**Human LNCaP prostate cancer cells treated with the synthetic androgen R1881 versus ethanol vehicle (rows 1–252 of 2022)**

R1881 (metribolone) is a synthetic androgen that is not readily metabolised and strongly activates the androgen receptor, a transcription factor that drives prostate cancer. LNCaP cells are androgen-responsive. They were first starved of steroids in medium with charcoal-stripped serum and then exposed to 10 nM R1881 or ethanol for three days, with a medium refresh after the first day. Whole-cell lysates were then compared.

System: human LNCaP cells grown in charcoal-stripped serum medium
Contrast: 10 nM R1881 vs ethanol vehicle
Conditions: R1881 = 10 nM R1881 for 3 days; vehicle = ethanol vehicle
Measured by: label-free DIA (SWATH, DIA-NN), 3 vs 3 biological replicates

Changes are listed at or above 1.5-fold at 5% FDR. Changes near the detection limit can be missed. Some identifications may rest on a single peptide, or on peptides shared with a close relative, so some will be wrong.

Of 6663 proteins compared, 1077 were higher and 945 lower in “R1881” than in “vehicle”.

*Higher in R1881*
gene name	name	fold change	same direction in
NDRG1	Protein NDRG1	42×	3/3
HPGD	15-hydroxyprostaglandin dehydrogenase [NAD(+)]	28×	3/3
S100P	Protein S100-P	25×	3/3
OTULINL	Inactive ubiquitin thioesterase OTULINL	14×	3/3
FKBP5	Peptidyl-prolyl cis-trans isomerase FKBP5	12×	3/3
SEC14L2	SEC14-like protein 2	12×	3/3
ACP3	Prostatic acid phosphatase	8.7×	3/3
TMPRSS2	Transmembrane protease serine 2	8.7×	3/3
ACSL3	Fatty acid CoA ligase Acsl3	8.4×	3/3
AHNAK	Neuroblast differentiation-associated protein AHNAK	8.4×	3/3
WIPI1	WD repeat domain phosphoinositide-interacting protein 1	8.3×	3/3
AZGP1	Zinc-alpha-2-glycoprotein	8.1×	3/3
AGR2	Anterior gradient protein 2 homolog	7.4×	3/3
SLC35F2	Solute carrier family 35 member F2	7.2×	3/3
PLPP1	Phospholipid phosphatase 1	7.1×	3/3
KLK3	Prostate-specific antigen	7×	3/3
MERTK	Tyrosine-protein kinase Mer	6.7×	3/3
SLC45A3	Solute carrier family 45 member 3	6.2×	3/3
AMD1	S-adenosylmethionine decarboxylase proenzyme	6.1×	3/3
CLU	Clusterin	6.1×	3/3
MICAL1	[F-actin]-monooxygenase MICAL1	6×	3/3
KRT8	Keratin, type II cytoskeletal 8	6×	3/3
HMGCS2	Hydroxymethylglutaryl-CoA synthase, mitochondrial	5.9×	3/3
KRT18	Keratin, type I cytoskeletal 18	5.7×	3/3
FGD4	FYVE, RhoGEF and PH domain-containing protein 4	5.7×	3/3
ASRGL1	Isoaspartyl peptidase/L-asparaginase	5.6×	3/3
HSD17B11	Estradiol 17-beta-dehydrogenase 11	5.6×	3/3
RAB3B	Ras-related protein Rab-3B	5.5×	3/3
PPM1A	Protein phosphatase 1A	5.4×	3/3
KDELR2	ER lumen protein-retaining receptor 2	5.3×	3/3
ABHD3	Phospholipase ABHD3	5.3×	3/3
UGT2B11	UDP-glucuronosyltransferase 2B11	5.3×	3/3
PMEPA1	Protein TMEPAI	5.2×	3/3
DHCR24	Delta(24)-sterol reductase	5.2×	3/3
NAT1	Arylamine N-acetyltransferase 1	5.2×	3/3
ALDH1A3	Retinaldehyde dehydrogenase 3	5.1×	3/3
SMS	Spermine synthase	5×	3/3
HMGCS1	Hydroxymethylglutaryl-CoA synthase, cytoplasmic	4.8×	3/3
B2M	Beta-2-microglobulin	4.8×	3/3
SEC11C	Signal peptidase complex catalytic subunit SEC11C	4.8×	3/3
C1orf21	Uncharacterized protein C1orf21	4.8×	3/3
KDELR3	ER lumen protein-retaining receptor 3	4.8×	3/3
ADAMTS1	A disintegrin and metalloproteinase with thrombospondin motifs 1	4.7×	3/3
TTC39A	Tetratricopeptide repeat protein 39A	4.7×	3/3
ISG20	Interferon-stimulated gene 20 kDa protein	4.7×	3/3
CYP2U1	Cytochrome P450 2U1	4.6×	3/3
SLC41A1	Solute carrier family 41 member 1	4.6×	3/3
GLMP	Glycosylated lysosomal membrane protein	4.5×	3/3
NAMPT	Nicotinamide phosphoribosyltransferase	4.5×	3/3
HERC3	Probable E3 ubiquitin-protein ligase HERC3	4.5×	3/3
GLUL	Glutamine synthetase	4.4×	3/3
SORD	Sorbitol dehydrogenase	4.4×	3/3
ABHD2	Monoacylglycerol lipase ABHD2	4.3×	3/3
BCAP29	B-cell receptor-associated protein 29	4.3×	3/3
TRIM49D1	Tripartite motif-containing protein 49D	4.3×	3/3
LDLR	Low-density lipoprotein receptor	4.2×	3/3
TCAF2	TRPM8 channel-associated factor 2	4.2×	3/3
MGLL	Monoglyceride lipase	4.1×	3/3
RRAS	Ras-related protein R-Ras	4.1×	3/3
SLC38A2	Sodium-coupled neutral amino acid symporter 2	4.1×	3/3
ERLEC1	Endoplasmic reticulum lectin 1	4.1×	3/3
TYMP	Thymidine phosphorylase	4×	3/3
MLPH	Melanophilin	4×	3/3
PPIC	Peptidyl-prolyl cis-trans isomerase C	3.9×	3/3
CASTOR1	Cytosolic arginine sensor for mTORC1 subunit 1	3.9×	3/3
HMOX1	Heme oxygenase 1	3.9×	3/3
KLK2	Kallikrein-2	3.9×	3/3
LGMN	Legumain	3.8×	3/3
GDF15	Growth/differentiation factor 15	3.8×	3/3
GSN	Gelsolin	3.8×	3/3
SECTM1	Secreted and transmembrane protein 1	3.8×	3/3
MALT1	Mucosa-associated lymphoid tissue lymphoma translocation protein 1	3.8×	3/3
MBOAT2	Membrane-bound glycerophospholipid O-acyltransferase 2	3.7×	3/3
TPM1	Tropomyosin alpha-1 chain	3.7×	3/3
CST3	Cystatin-C	3.7×	3/3
PFKFB2	6-phosphofructo-2-kinase/fructose-2,6-bisphosphatase 2	3.7×	3/3
NUDT9	ADP-ribose pyrophosphatase, mitochondrial	3.7×	3/3
LDHD	Probable D-lactate dehydrogenase, mitochondrial	3.7×	3/3
SLC50A1	Sugar transporter SWEET1	3.7×	3/3
APP	Amyloid-beta precursor protein	3.7×	3/3
ERO1A	ERO1-like protein alpha	3.7×	3/3
SIPA1L2	Signal-induced proliferation-associated 1-like protein 2	3.6×	3/3
IQGAP2	Ras GTPase-activating-like protein IQGAP2	3.6×	3/3
HERPUD1	Homocysteine-responsive endoplasmic reticulum-resident ubiquitin-like domain member 1 protein	3.6×	3/3

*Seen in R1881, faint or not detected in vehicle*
symbol	name	replicates detected
GNMT	Glycine N-methyltransferase	3/3
MVP	Major vault protein	3/3
SYNGR3	Synaptogyrin-3	3/3
SLC44A4	Choline transporter-like protein 4	3/3
TMEM79	Transmembrane protein 79	3/3
HS6ST1	Heparan-sulfate 6-O-sulfotransferase 1	3/3
SDCBP2	Syntenin-2	3/3
ARHGAP29	Rho GTPase-activating protein 29	3/3
RHBDF1	Inactive rhomboid protein 1	3/3
ZG16B	Pancreatic adenocarcinoma up-regulated factor	3/3
VSIG10L	V-set and immunoglobulin domain-containing protein 10-like	3/3
CRYAB	Alpha-crystallin B chain	3/3
UBE2J1	Ubiquitin-conjugating enzyme E2 J1	3/3
CD68	Macrosialin	3/3
PGC	Gastricsin	3/3
EPS8L1	Epidermal growth factor receptor kinase substrate 8-like protein 1	3/3
PTPRM	Receptor-type tyrosine-protein phosphatase mu	3/3
SLC16A6	Monocarboxylate transporter 7	3/3
ST6GALNAC1	Alpha-N-acetylgalactosaminide alpha-2,6-sialyltransferase 1	3/3
MAF	Transcription factor Maf	3/3
ANGPT2	Angiopoietin-2	3/3
OPTN	Optineurin	3/3
SPRY4	Protein sprouty homolog 4	3/3
CRISPLD2	Cysteine-rich secretory protein LCCL domain-containing 2	3/3
LMF1	Lipase maturation factor 1	3/3
SERPINE2	Glia-derived nexin	3/3
RALGPS2	Ras-specific guanine nucleotide-releasing factor RalGPS2	3/3
SRD5A1	3-oxo-5-alpha-steroid 4-dehydrogenase 1	3/3

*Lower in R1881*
gene	protein	fold change	same direction in
NUSAP1	Nucleolar and spindle-associated protein 1	9.3×	3/3
TYMS	Thymidylate synthase	9.1×	2/2
CDK1	Cyclin-dependent kinase 1	8.5×	3/3
PBK	Lymphokine-activated killer T-cell-originated protein kinase	7.6×	3/3
GINS3	DNA replication complex GINS protein PSF3	7.2×	3/3
TOP2A	DNA topoisomerase 2-alpha	6.4×	3/3
NCAPG2	Condensin-2 complex subunit G2	6.3×	2/2
NCAPD2	Condensin complex subunit 1	6.2×	3/3
MAD2L1	Mitotic spindle assembly checkpoint protein MAD2A	6.1×	3/3
SPAG5	Sperm-associated antigen 5	6×	3/3
TK1	Thymidine kinase, cytosolic	5.8×	3/3
TACC3	Transforming acidic coiled-coil-containing protein 3	5.8×	2/2
MKI67	Proliferation marker protein Ki-67	5.7×	3/3
NCAPG	Condensin complex subunit 3	5.5×	3/3
NCAPH	Condensin complex subunit 2	5.5×	3/3
TFAP4	Transcription factor AP-4	5.4×	2/2
SHCBP1	SHC SH2 domain-binding protein 1	5.4×	3/3
SMC4	Structural maintenance of chromosomes protein 4	5.4×	3/3
CDC45	Cell division control protein 45 homolog	5.3×	2/2
IL1RAP	Interleukin-1 receptor accessory protein	5.3×	2/2
PRIM1	DNA primase small subunit	5.3×	3/3
NDC80	Kinetochore protein NDC80 homolog	5.2×	3/3
GINS1	DNA replication complex GINS protein PSF1	5.1×	3/3
WDHD1	WD repeat and HMG-box DNA-binding protein 1	5.1×	3/3
UBE2T	Ubiquitin-conjugating enzyme E2 T	5.1×	3/3
ZWILCH	Protein zwilch homolog	5×	3/3
SSX2	Protein SSX2	5×	2/2
KNTC1	Kinetochore-associated protein 1	4.9×	3/3
RRM2	Ribonucleoside-diphosphate reductase subunit M2	4.8×	3/3
DUT	Deoxyuridine 5'-triphosphate nucleotidohydrolase, mitochondrial	4.8×	3/3
CCNB1	G2/mitotic-specific cyclin-B1	4.7×	3/3
SLBP	Histone RNA hairpin-binding protein	4.7×	3/3
FANCI	Fanconi anemia group I protein	4.6×	3/3
CHAF1A	Chromatin assembly factor 1 subunit A	4.6×	2/2
ADGRG6	Adhesion G-protein coupled receptor G6	4.5×	2/2
FAM111B	Serine protease FAM111B	4.4×	3/3
CKS1B	Cyclin-dependent kinases regulatory subunit 1	4.4×	3/3
SMC2	Structural maintenance of chromosomes protein 2	4.4×	3/3
STMN1	Stathmin	4.3×	3/3
FN1	Fibronectin	4.3×	3/3
KPNA2	Importin subunit alpha-1	4.3×	3/3
MCM7	DNA replication licensing factor MCM7	4.3×	3/3
ICOSLG	ICOS ligand	4.3×	2/2
CHAF1B	Chromatin assembly factor 1 subunit B	4.2×	3/3
IQGAP3	Ras GTPase-activating-like protein IQGAP3	4.2×	2/2
SLC7A11	Cystine/glutamate transporter	4.2×	3/3
MCM2	DNA replication licensing factor MCM2	4.1×	3/3
RACGAP1	Rac GTPase-activating protein 1	4.1×	2/2
CTDSPL2	CTD small phosphatase-like protein 2	4.1×	3/3
DHFR	Dihydrofolate reductase	4.1×	3/3
KIF20A	Kinesin-like protein KIF20A	4.1×	3/3
TRIP13	Pachytene checkpoint protein 2 homolog	4×	3/3
LIG1	DNA ligase 1	4×	3/3
NUDT1	Oxidized purine nucleoside triphosphate hydrolase	4×	3/3
DSCC1	Sister chromatid cohesion protein DCC1	4×	3/3
MCM6	DNA replication licensing factor MCM6	3.9×	3/3
MCM5	DNA replication licensing factor MCM5	3.9×	3/3
UBE2S	Ubiquitin-conjugating enzyme E2 S	3.9×	3/3
DSEL	Dermatan-sulfate epimerase-like protein	3.8×	3/3
DDB2	DNA damage-binding protein 2	3.8×	3/3
MCM4	DNA replication licensing factor MCM4	3.7×	3/3
POLA1	DNA polymerase alpha catalytic subunit	3.7×	3/3
HAUS4	HAUS augmin-like complex subunit 4	3.7×	3/3
POLA2	DNA polymerase alpha subunit B	3.7×	3/3
MCM3	DNA replication licensing factor MCM3	3.6×	3/3
ZBTB33	Transcriptional regulator Kaiso	3.6×	2/2
KIF11	Kinesin-like protein KIF11	3.6×	2/2
HAUS5	HAUS augmin-like complex subunit 5	3.6×	3/3
NASP	Nuclear autoantigenic sperm protein	3.6×	3/3
ZBED1	E3 SUMO-protein ligase ZBED1	3.5×	3/3
DNMT1	DNA (cytosine-5)-methyltransferase 1	3.5×	3/3
CENPM	Centromere protein M	3.5×	2/2
CHTF18	Chromosome transmission fidelity protein 18 homolog	3.5×	3/3
TPX2	Targeting protein for Xklp2	3.5×	2/2
CASP2	Caspase-2	3.4×	3/3
ALKBH2	DNA oxidative demethylase ALKBH2	3.4×	3/3
BAP1	Ubiquitin carboxyl-terminal hydrolase BAP1	3.4×	2/2
SAPCD2	Suppressor APC domain-containing protein 2	3.3×	3/3
HMMR	Hyaluronan mediated motility receptor	3.3×	3/3
POLD1	DNA polymerase delta catalytic subunit	3.3×	3/3
PRKD1	Serine/threonine-protein kinase D1	3.3×	3/3
HAUS6	HAUS augmin-like complex subunit 6	3.3×	3/3
HIRIP3	HIRA-interacting protein 3	3.3×	3/3

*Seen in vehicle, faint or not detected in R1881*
gene	protein	replicates detected
PCLAF	PCNA-associated factor	3/3
MYLK	Myosin light chain kinase, smooth muscle	3/3
NUF2	Kinetochore protein Nuf2	3/3
ASF1B	Histone chaperone ASF1B	3/3
SPC25	Kinetochore protein Spc25	3/3
CCNB2	G2/mitotic-specific cyclin-B2	3/3
CDC20	Cell division cycle protein 20 homolog	3/3
BARD1	BRCA1-associated RING domain protein 1	3/3
BRCA1	Breast cancer type 1 susceptibility protein	3/3
CCNA2	Cyclin-A2	3/3
CDCA5	Sororin	3/3
RPS6KA4	Ribosomal protein S6 kinase alpha-4	3/3
NCAPH2	Condensin-2 complex subunit H2	3/3
SIVA1	Apoptosis regulatory protein Siva	3/3
MYC	Myc proto-oncogene protein	3/3
POLE4	DNA polymerase epsilon subunit 4	3/3
HJURP	Holliday junction recognition protein	3/3
UGT2B15	UDP-glucuronosyltransferase 2B15	3/3
CDCA3	Cell division cycle-associated protein 3	3/3
TFDP1	Transcription factor Dp-1	3/3
BCHE	Cholinesterase	3/3
SPC24	Kinetochore protein Spc24	3/3
RMI1	RecQ-mediated genome instability protein 1	3/3
GASK1B	Golgi-associated kinase 1B	3/3
RAD51	DNA repair protein RAD51 homolog 1	3/3
SORBS2	Sorbin and SH3 domain-containing protein 2	3/3
MND1	Meiotic nuclear division protein 1 homolog	3/3
LRRN1	Leucine-rich repeat neuronal protein 1	3/3
POLE	DNA polymerase epsilon catalytic subunit A	3/3
SKA3	Spindle and kinetochore-associated protein 3	3/3
XRCC3	DNA repair protein XRCC3	3/3
CENPS	Centromere protein S	3/3
AURKA	Aurora kinase A	3/3
RAD54B	DNA repair and recombination protein RAD54B	3/3
CEP55	Centrosomal protein of 55 kDa	3/3
SKA2	Spindle and kinetochore-associated protein 2	3/3
ARHGEF17	Rho guanine nucleotide exchange factor 17	3/3
TEDC1	Tubulin epsilon and delta complex protein 1	3/3
POLE2	DNA polymerase epsilon subunit 2	3/3
NKX2-8/NKX2-2	Homeobox protein Nkx-2.8	3/3
HAUS7	HAUS augmin-like complex subunit 7	3/3
KIF18A	Kinesin-like protein KIF18A	3/3
PODXL2	Podocalyxin-like protein 2	3/3
SI	Sucrase-isomaltase, intestinal	3/3
NDOR1	NADPH-dependent diflavin oxidoreductase 1	3/3
MASTL	Serine/threonine-protein kinase greatwall	3/3
ZNF93	Zinc finger protein 93	3/3
ELFN2	Protein phosphatase 1 regulatory subunit 29	3/3
SDC4	Syndecan-4	3/3
ATRIP	ATR-interacting protein	3/3
MUS81	Structure-specific endonuclease subunit MUS81	3/3
EFNB2	Ephrin-B2	3/3
ACKR3	Atypical chemokine receptor 3	3/3
MNX1	Motor neuron and pancreas homeobox protein 1	3/3
NOCT	Nocturnin	3/3
FANCG	Fanconi anemia group G protein	3/3
TROAP	Tastin	3/3

Well-known androgen-receptor targets rise strongly with R1881, including KLK3 (PSA), TMPRSS2, FKBP5, NDRG1, ACP3 and SLC45A3, along with lipid-handling enzymes such as ACSL3 and HMGCS2. The proteins that fall are dominated by DNA replication and mitosis machinery (TOP2A, MKI67, CDK1, condensin subunits, kinetochore proteins, TYMS, RRM2). This fits the known growth-slowing effect of high-dose R1881 on LNCaP, so part of the list reflects a shift in cell-cycle distribution rather than direct androgen regulation.